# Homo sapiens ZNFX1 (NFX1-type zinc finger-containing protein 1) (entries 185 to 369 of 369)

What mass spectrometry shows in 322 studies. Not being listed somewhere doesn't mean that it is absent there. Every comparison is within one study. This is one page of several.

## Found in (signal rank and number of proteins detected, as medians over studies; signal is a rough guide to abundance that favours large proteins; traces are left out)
* SaOS-2 cells [no. 4300 of 7000 (1 study)]
* DKFZ-BT66 cells [no. 3900 of 5700 (1 study)]
* prefrontal cortex [no. 4800 of 8500 (1 study)]
* bone marrow mesenchymal stromal cells [no. 3900 of 5800 (1 study)]
* SW620 cells [no. 4200 of 6500 (1 study)]
* glioma stem cells [no. 4800 of 8500 (2 studies, 4000 to 5600)]
* MV4-11 cells [no. 4700 of 8100 (2 studies, 4500 to 5000)]
* cancer-associated fibroblasts [no. 4300 of 6700 (2 studies, 4000 to 4600)]
* K562 cells [no. 4500 of 7300 (7 studies, 3000 to 5400)]
* intestinal organoid monolayers (Homo sapiens with microbial community) [no. 4200 of 6300 (1 study)]
* CD34+ hematopoietic stem/progenitor cells [no. 4400 of 7000 (1 study)]
* HFF-1 cells [no. 4500 of 7200 (2 studies, 3600 to 5300)]
* fibroblasts (Homo sapiens with human cytomegalovirus) [no. 4300 of 6600 (1 study)]
* SU.86.86 cells [no. 4800 of 7900 (1 study)]
* SH-SY5Y cells [no. 5000 of 8900 (4 studies, 1800 to 6400)]
* colon cancer cells [no. 4200 of 6100 (1 study)]
* SW1463 cells [no. 5000 of 8600 (1 study)]
* ovarian clear cell carcinoma cells [no. 4200 of 6100 (1 study)]
* kidney [no. 4300 of 6400 (1 study)]
* cancer cell lines [no. 4400 of 6600 (1 study)]
* osteosarcoma cells [no. 4600 of 7100 (1 study)]
* Ewing sarcoma cells [no. 4700 of 7300 (1 study)]
* organotypic epidermis [no. 4500 of 6700 (1 study)]
* SK-MEL-2 cells [no. 4400 of 6600 (1 study)]
* MD55A3 cells [no. 4900 of 7700 (1 study)]
* LPS141 cells [no. 5000 of 8200 (1 study)]
* N/TERT-1 keratinocytes [no. 4600 of 6900 (1 study)]
* HMC3 cells [no. 5100 of 8200 (1 study)]
* HUVEC [no. 5200 of 8500 (3 studies, 4400 to 5800)]
* OPM-2 cells [no. 5200 of 8100 (1 study)]
* A431 cells [no. 5100 of 8000 (2 studies, 4900 to 5400)]
* blood outgrowth endothelial cells [no. 5200 of 8300 (1 study)]
* Ramos cells [no. 4800 of 6800 (1 study)]
* HAP1 cells [no. 5300 of 8500 (2 studies, 4800 to 5900)]
* cardiac endothelial cells [no. 5300 of 8400 (1 study)]
* DAOY cells [no. 4900 of 7000 (1 study)]
* cholangiocytes [no. 5000 of 7500 (1 study)]
* lung endothelial cells [no. 5400 of 8500 (1 study)]
* ovarian tumor [no. 5000 of 7300 (1 study)]
* NCI-H660 cells [no. 5800 of 9500 (1 study)]
* aortic endothelial cells [no. 5500 of 8600 (1 study)]
* LP-1 cells [no. 5400 of 8100 (1 study)]
* H1299 cells [no. 5200 of 7500 (2 studies, 4900 to 5400)]
* MCF10A cells [no. 5100 of 7400 (3 studies, 2700 to 5400)]
* DLD-1 cells [no. 5700 of 8900 (3 studies, 3000 to 6000)]
* H441 cells [no. 5300 of 7700 (2 studies, 5100 to 5400)]
* iPSC-derived dopaminergic neurons [no. 5600 of 8800 (1 study)]
* kidney endothelial cells [no. 5600 of 8500 (1 study)]
* liver endothelial cells [no. 5600 of 8400 (1 study)]
* prostate cancer cells [no. 6000 of 9600 (1 study)]
* Flp-In T-REx 293 cells [no. 5700 of 8300 (1 study)]
* colorectal tumor [no. 6300 of 10000 (1 study)]
* COR-L24 cells [no. 5900 of 8500 (1 study)]
* trophectoderm-like cells [no. 5900 of 8600 (1 study)]
* brain endothelial cells [no. 5900 of 8500 (1 study)]
* Merkel cell carcinoma xenograft tumor (Homo sapiens with Mus musculus) [no. 7000 of 11000 (1 study)]
* iPSC-derived cardiomyocytes [no. 7400 of 11000 (1 study)]

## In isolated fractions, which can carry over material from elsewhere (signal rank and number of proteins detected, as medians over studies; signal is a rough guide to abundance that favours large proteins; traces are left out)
* fibroblasts, organelles (Homo sapiens with Murine respirovirus) [no. 590 of 6700 (1 study)]
* fibroblasts, cytosol (Homo sapiens with Murine respirovirus) [no. 590 of 5900 (1 study)]
* fibroblasts, nucleus (Homo sapiens with Murine respirovirus) [no. 1300 of 6600 (1 study)]
* fibroblasts, cytosol [no. 1300 of 6100 (1 study)]
* fibroblasts, organelles [no. 1400 of 6700 (1 study)]
* metastatic melanoma tissue, extracellular vesicles [no. 1800 of 6000 (1 study)]
* fibroblasts, nucleus [no. 2000 of 6600 (1 study)]

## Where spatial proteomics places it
* nucleus (UniProt gives mitochondrion and cytoplasm) [U2OS cells, CFBE41o- cells]
* cytosol [NCI-H2009 cells, NCI-H727 cells, HEK293 cells]
* cytosol, including cytoskeleton [NCI-H322 cells, U251 cells]

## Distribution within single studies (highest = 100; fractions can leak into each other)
* pleura cancer cell lines 100, thyroid cancer cells 96, kidney cancer cell lines 84, skin cancer cell lines 72, down to bone cancer cell lines 31
* BT-20 cells 100, HCC1419 cells 97, MDA-MB-157 cells 84, HCC38 cells 83, down to CAL-51 cells 48
* foreskin fibroblasts 100, induced pluripotent stem cells 32, embryoid bodies 27
* HT-29 cells 100, RKO cells 82, induced pluripotent stem cells 56
* foreskin fibroblasts 100, embryonic stem cells 57, embryoid bodies 52
* foreskin fibroblasts 100, embryonic stem cells 56, embryoid bodies 50
* SK-MEL-3 cells 100, RPMI-7951 cells 53, G-361 cells 51, A375 cells 34, down to SH-4 cells 29
* CAL-33 cells 100, Jurkat cells 23, SK-N-AS cells 23, HEK293T cells 10
* RPE1 cells 100, HCT116 cells 89, U2OS cells 86, HEK293T cells 29
* SW1990 cells 100, HPAC cells 82, Panc 10.05 cells 60, MIA PaCa-2 cells 42, down to AsPC-1 cells 32
* fractions of HEK293T cells: SEC61b-positive ER membrane vesicles 100, microsomes 50, whole 40

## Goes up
* NS1 G184R vs NS1 G184 virus (S103/I106 background), in human A549 cells: 2.8× (n=6)
* NS1 G184R vs NS1 G184 virus (F103/M106 background), in human A549 cells: 9.1× (n=6)
* NS1 G184R vs NS1 G184 virus (dsRNA-binding mutant, F103/M106 background), in human A549 cells: 4.3× (n=6)
* bleomycin (60 ug/mL, 72 h) vs DMSO control, in human A549 lung adenocarcinoma cells: 1.6× (n=5)
* influenza A virus infection (18 h) vs mock, in human A549 cells: 1.9× (n=3)
* cisplatin vs dimethylformamide vehicle, in human A549 lung carcinoma cells: 1.5× (n=5)
* wild-type IFN-beta 10x vs mock, in human A549 lung epithelial cells carrying an ISG15-promoter Renilla reporter (AIR cells): 1.8× (n=3)
* IFN-beta deltaS13 1x vs mock, in human A549 lung epithelial cells carrying an ISG15-promoter Renilla reporter (AIR cells): 1.6× (n=3)
* IFN-beta deltaS13 10x vs mock, in human A549 lung epithelial cells carrying an ISG15-promoter Renilla reporter (AIR cells): 2.9× (n=3)
* EBV infection (2 days) vs uninfected, in primary B cells isolated from human peripheral blood and cultured: 1.9× (n=3)
* EBV infection (4 days) vs uninfected, in primary B cells isolated from human peripheral blood and cultured: 1.4× (n=3)
* EBV infection (7 days) vs uninfected, in primary B cells isolated from human peripheral blood and cultured: 1.5× (n=3)
* EBV infection (14 days) vs uninfected, in primary B cells isolated from human peripheral blood and cultured: 1.5× (n=3)
* interferon gamma vs untreated, in cultured human brain endothelial cells: 1.7× (n=3)
* RS-35d (20 µM, 24 h) vs DMSO vehicle, in human BxPC-3 pancreatic ductal adenocarcinoma cells: 12× (n=3)
* TNFa-mix vs untreated, in human Caco-2 cells: 9.1× (n=6)
* SARS-CoV-2 infection (24 h) vs mock, in human Caco-2 cells: 1.3× (n=3)
* ancestral SARS-CoV-2 (3 days) vs UV-inactivated ancestral virus, in human Calu-3 lung adenocarcinoma cells: 1.5× (n=3)
* ancestral SARS-CoV-2 (3 days) vs not infected, in human Calu-3 lung adenocarcinoma cells: 1.6× (n=3)
* alpha variant SARS-CoV-2 (3 days) vs not infected, in human Calu-3 lung adenocarcinoma cells: 1.6× (n=3)
* alpha variant SARS-CoV-2 (7 days) vs not infected, in human Calu-3 lung adenocarcinoma cells: 1.4× (n=3)
* 100 U interferon-beta vs vehicle at time point 6, in primary human CD4 T cells: 1.9× (n=4)
* 1000 U interferon-beta vs vehicle at time point 6, in primary human CD4 T cells: 1.7× (n=4)
* 100 U interferon-beta vs vehicle at time point 7, in primary human CD4 T cells: 1.7× (n=4)
* 1000 U interferon-beta vs vehicle at time point 7, in primary human CD4 T cells: 1.7× (n=4)
* interferon gamma (600 ng/ml, 48 h) vs DMSO vehicle control, in colorectal cancer patient-derived organoid cells expanded in culture: 1.9× (n=3)
* covalent PIN1 inhibitor CL41 vs DMSO, in cultured human cells: 1.3× (n=2)
* orthochromatic stage vs polychromatophilic stage, in FACS-sorted erythroid cells from in vitro differentiation of human CD34+ hematopoietic stem and progenitor cells: 1.8× (n=4)
* Sendai virus infection vs uninfected, in subcellular fractions of human fibroblast cells: 1.6× (n=3)
* Sendai virus (6 h) vs uninfected, in human fibroblast cells: 2× (n=2)
* Sendai virus (8 h) vs uninfected, in human fibroblast cells: 2.4× (n=2)
* MG132 (from 2 h after infection) vs no MG132, in vaccinia virus infection at 12 h, in human HFFF-TERT fibroblasts: 2.5× (n=3)
* heat-inactivated MVA (18 h) vs mock-infected, in human HFFF-TERT telomerase-immortalised foreskin fibroblasts: 2.4× (n=2)
* interferon gamma vs untreated, in cultured human umbilical vein endothelial cells: 1.7× (n=3)
* passage 0 vs day 17 of differentiation, in human induced pluripotent stem cells differentiated into keratinocytes in culture: 1.9× (n=5)
* LPS (6 h) vs unstimulated, in human iPSC-derived macrophages (KOLF2 line) differentiated in culture: 2.3× (n=3)
* day 10 of neuronal differentiation vs undifferentiated iPSCs, in human KOLF2.1J iPSCs differentiated into neurons in culture: 2.3× (n=5)
* day 14 of neuronal differentiation vs undifferentiated iPSCs, in human KOLF2.1J iPSCs differentiated into neurons in culture: 2.7× (n=5)
* day 21 of neuronal differentiation vs undifferentiated iPSCs, in human KOLF2.1J iPSCs differentiated into neurons in culture: 4.7× (n=5)
* erdafitinib-resistant vs parental, in human JMSU1 bladder cancer cells: 1.5× (n=3)
* palbociclib (7 days) vs DMSO, in serum-containing medium, in human MDA-MB-231 breast cancer cells: 1.3× (n=2)
* palbociclib (7 days) vs DMSO, serum-free medium for the last 24 h, in human MDA-MB-231 breast cancer cells: 1.4× (n=3)
* IFN-γ (24 h) vs no IFN-γ, both with negative control siRNA, in human NCI-H1944 lung adenocarcinoma cells: 1.3× (n=3)
* IFN-γ (24 h) vs no IFN-γ, both with PTP4A1 siRNA, in human NCI-H1944 lung adenocarcinoma cells: 1.3× (n=3)
* 5 uM brequinar (24 h) vs DMSO, in human PaTu-8988T pancreatic cancer cells: 1.4× (n=3)
* 12 h after enzymatic dissociation vs undissociated monolayer, in human induced pluripotent stem cell-derived retinal pigment epithelium monolayers: 1.3× (n=3)
* VZV infection (48 h) vs uninfected, in human SK-N-BE2 neuroblastoma cells: 1.6× (n=12)
* IFNγ priming vs no priming, both infected with EPEC-0 for 2 h, in human SNU-C5 colorectal cancer cells: 1.7× (n=2)
* IFNγ priming vs no priming, both infected with EPEC-1 for 2 h, in human SNU-C5 colorectal cancer cells: 1.7× (n=2)
* LPS (100 ng/ml, 8 h) vs unstimulated, in PMA-differentiated human THP-1 cells expressing dCas9-KRAB (CRISPRi): 2.8× (n=6)
* 40 nM bis-HTE-dd-cGAMP for 18 h vs untreated, in human THP-1 monocytic cells: 2.4× (n=4)
* heat-inactivated MVA (12 h) vs mock-infected (12 h), in PMA-differentiated human THP-1 macrophages: 1.9× (n=2)
* LPS + IFNγ (48 h) vs PBS control, in PMA-differentiated human THP-1 macrophages: 8.1× (n=4)
* M1-like polarization (IFN-gamma + LPS) vs M0 macrophages, in PMA-differentiated human THP-1 macrophages: 1.5× (n=3)
* tRNALeu(TAA) transfection vs no tRNA, both with 100 nM camptothecin, in human TOV-112D ovarian cancer cells treated with transfection reagent: 2.3× (n=3)
* Nutlin-3a (24 h) vs DMSO, in parental cells, in human U2OS osteosarcoma cells: 1.5× (n=10)

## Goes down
* 22Rv1 prostate cancer cells vs benign RWPE-1 cells, both in MEM, in human 22Rv1 prostate cancer cells vs human RWPE-1 benign prostate epithelial cells: 3.2× (n=3)
* PR8 virus with NS1 F103/M106 infection vs mock, in human A549 cells: 4.9× (n=6)
* term vs second trimester gestation, in extracellular vesicles isolated from human amniotic fluid: quantified only in Second trimester (n=6)
* auranofin vs untreated control, in human HCT116 colorectal carcinoma cells: quantified only in control (n=3)
* hypoxia (1% O2, 1 week) vs normoxia (21% O2), in human HEK293 wild-type cells: 1.7× (n=3)
* vaccinia virus 6 h vs 18 h mock, in human HFFF-TERT fibroblasts: 1.3× (n=3)
* vaccinia virus 8 h vs 18 h mock, in human HFFF-TERT fibroblasts: 1.5× (n=3)
* vaccinia virus 12 h vs 18 h mock, in human HFFF-TERT fibroblasts: 1.9× (n=3)
* vaccinia virus 18 h vs 18 h mock, in human HFFF-TERT fibroblasts: 2.1× (n=3)
* MVA infection (8 h) vs mock-infected, in human HFFF-TERT telomerase-immortalised foreskin fibroblasts: 1.5× (n=2)
* MVA infection (12 h) vs mock-infected, in human HFFF-TERT telomerase-immortalised foreskin fibroblasts: 1.7× (n=2)
* MVA infection (18 h) vs mock-infected, in human HFFF-TERT telomerase-immortalised foreskin fibroblasts: 1.6× (n=2)
* PSTK knockout vs wild type, both treated with BSO, in human HT-1080 cells: 1.8× (n=5)
* DMAG-17 (3 days) vs untreated, in proliferative early-passage human IMR90 lung fibroblasts: 2.2× (n=3)
* day 2 vs day 0 of neuronal differentiation, in H9 human embryonic stem cells differentiating into induced neurons by NGN2 induction: 1.5× (n=2)
* day 4 vs day 0 of neuronal differentiation, in H9 human embryonic stem cells differentiating into induced neurons by NGN2 induction: 1.7× (n=2)
* day 6 vs day 0 of neuronal differentiation, in H9 human embryonic stem cells differentiating into induced neurons by NGN2 induction: 1.9× (n=2)
* day 8 vs day 0 of neuronal differentiation, in H9 human embryonic stem cells differentiating into induced neurons by NGN2 induction: 1.8× (n=2); this study has 2 more such comparisons
* iPSC 201B7 vs parental dermal fibroblasts, in human induced pluripotent stem cells 201B7 vs human dermal fibroblasts HDF1388 in culture: 4.8× (n=3)
* LNCaP prostate cancer cells vs benign RWPE-1 cells, both in MEM, in human LNCaP prostate cancer cells vs human RWPE-1 benign prostate epithelial cells: 3× (n=3)
* co-culture with neural progenitor cells vs spheroids alone, in human MCF-7 breast cancer cells FACS-sorted from 3D spheroids: 1.4× (n=4)
* E14 (1 µM, 18 h) vs DMSO, in human MM.1S multiple myeloma cells: 1.7× (n=4)
* day 10 vs day 1 of differentiation, with IGF1, in primary human myotubes differentiated in culture from skeletal muscle myoblasts in serum-free medium: 2× (n=4)
* vvDD-IL15 vaccinia virus infection vs mock, in human PANC-1 pancreatic carcinoma cells: 1.4× (n=4)
* vvDD-IL2 vaccinia virus infection vs mock, in human PANC-1 pancreatic carcinoma cells: 1.4× (n=4)
* 5 uM brequinar (7 days) vs DMSO, in human PaTu-8902 pancreatic cancer cells: 1.4× (n=3)
* PC3 prostate cancer cells vs benign RWPE-1 cells, both in MEM, in human PC3 prostate cancer cells vs human RWPE-1 benign prostate epithelial cells: 1.9× (n=3)
* KSFM vs MEM culture medium in RWPE-1 cells, in human RWPE-1 benign prostate epithelial cells: 2.3× (n=3)
* chronic vs acute stimulation at day 6, in in vitro stimulated primary human T cells: 3.6× (n=3)
* Semliki Forest virus infection vs mock, in human THP-1 cells: 4.2× (n=4)
* reconditioning with whole blood vs decellularized, in tissue-engineered human veins: 1.5× (n=15)

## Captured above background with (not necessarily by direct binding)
* RNA4.9 sense probe vs antisense probe, in lncRNA RAP-MS pull-downs from human foreskin fibroblasts lytically infected with HCMV Toledo: quantified only in RNA4.9 sense (n=2)
* FLAG-SOCS1 pull-down vs empty vector pull-down, in anti-FLAG pull-downs from human HCT116 cells: 14× (n=6)
* APEX2-ULK1 vs APEX2 alone, both with FIP200 siRNA, in APEX2 proximity-labelling streptavidin pull-downs from human HEK293 Flp-In T-REx cells: 3.3× (n=3)
* FLAG-SCRIB pull-down vs control pull-down, in anti-FLAG pull-downs from human HEK293T cells: quantified only in SCRIB bait (n=9)
* Flag-YTHDC1 pull-down vs empty vector pull-down, in anti-FLAG pull-downs from human HEK293T cells: 5× (n=3)
* FLAG-SOCS1 pull-down vs empty vector pull-down, in anti-FLAG pull-downs from human HKE3 cells: 7.5× (n=6)
* GFP-PRICKLE1 pull-down vs GFP alone, in anti-GFP pull-downs from human MDA-MB-231 breast cancer cells stably expressing GFP or GFP-PRICKLE1: quantified only in GFP-PRICKLE1 (n=2)
* ORF57::mCherry pull-down vs mCherry alone, both with 300 µM sodium arsenite for 90 min, in anti-RFP pull-downs from human SH-SY5Y cells expressing ORF57::mCherry vs anti-RFP pull-downs from human SH-SY5Y cells expressing mCherry: quantified only in ORF57 arsenite (n=4)
* poly(I:C) vs poly(C), in nucleic acid affinity pull-downs from lysates of human THP-1 cells: 7.5× (n=4)
* poly(A:U) vs poly(U), in nucleic acid affinity pull-downs from lysates of human THP-1 cells: 19× (n=4)
* APEX2-ULK1 wild type vs APEX2 alone, both tethered to mitochondria, in APEX2 proximity-labelling streptavidin pull-downs from human U2OS Flp-In T-REx cells expressing mitochondria-anchored FRB-FIS1: 8× (n=3)

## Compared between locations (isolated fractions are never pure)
* nucleus vs cytosol, resting cells, in Homo sapiens CD4+ T cells: 2.7× lower (n=3)
* membrane/organelle fraction vs cytosol, resting cells, in Homo sapiens CD4+ T cells: 2.7× lower (n=3)
* fibroblasts vs iPSCs, in Homo sapiens: 3.2× higher (n=3)
* foreskin fibroblasts vs H9 embryonic stem cells, in Homo sapiens: 1.7× higher (n=3)
* foreskin fibroblasts vs HS980 embryonic stem cells, in Homo sapiens: 1.8× higher (n=3)
* HT-29 cells vs iPSCs, in Homo sapiens: 1.7× higher (n=3)
* RKO cells vs iPSCs, in Homo sapiens: 1.4× higher (n=3)

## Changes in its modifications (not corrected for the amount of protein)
* S332 phosphorylation (Q9P2E3): calcium ionophore-derived EVs (30 min) vs PBS, in human HMEC-1 microvascular endothelial cells: 2.4× lower (n=3)
* Y1424 phosphotyrosine (Q9P2E3): BTK L528W vs wild-type BTK, both DMSO-treated, in human TMD8 lymphoma cells expressing BTK: 1.8× lower (n=2)